# met-7 (Cystathionine gamma-synthase) in Neurospora crassa [P38675]

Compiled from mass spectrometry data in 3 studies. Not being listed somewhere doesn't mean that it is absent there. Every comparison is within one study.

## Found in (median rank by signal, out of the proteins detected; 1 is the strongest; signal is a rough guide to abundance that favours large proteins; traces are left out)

• mycelium: #600 of 3600 (1 study)
• cultured cells: #720 of 3200 (2 studies, 590 to 850)
• conidia: #1300 of 3600 (1 study)